## UPF0337 protein SAOUHSC_01730 (SAOUHSC_01730) in Staphylococcus aureus

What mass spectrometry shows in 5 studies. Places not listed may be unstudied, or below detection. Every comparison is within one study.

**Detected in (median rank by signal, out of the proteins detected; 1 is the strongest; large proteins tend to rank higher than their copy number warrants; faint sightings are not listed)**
  cultured cells; #600 of 1500 (4 studies, 320 to 950)

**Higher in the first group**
  Staphylococcus aureus NCTC8325 cultures in Mueller-Hinton broth | stationary phase vs exponential phase | 3.3× (n=4)

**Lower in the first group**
  ciprofloxacin-sensitive Staphylococcus aureus (strain NCTC 8325 background) | A549 cell infection environment vs TSB medium | 3.6× (n=3)
  ciprofloxacin-resistant Staphylococcus aureus (strain NCTC 8325 background) vs ciprofloxacin-sensitive Staphylococcus aureus (strain NCTC 8325 background) | ciprofloxacin-resistant vs ciprofloxacin-sensitive strain, both in TSB medium | 6.1× (n=3)
  Staphylococcus aureus USA300 JE2 strains grown in Mueller-Hinton broth | monensin-resistant mutant 2 vs susceptible parent strain | 11× (n=2)
  Staphylococcus aureus USA300 JE2 strains grown in Mueller-Hinton broth | monensin-resistant mutant 4 vs susceptible parent strain | 22× (n=2)
  Staphylococcus aureus NCTC 8325 cultures in exponential growth phase | 3.13 µM I16 vs DMSO, exponential phase | 1.5× (n=3)
  Staphylococcus aureus NCTC 8325 cultures in stationary growth phase | 3.13 µM I16 vs DMSO, stationary phase | 2.1× (n=3)

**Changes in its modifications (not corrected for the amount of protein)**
  T52 phosphorylation (Q2FXV1): Staphylococcus aureus cultures exposed to acidic DMEM | stp deletion vs wild type | 89× higher (n=4)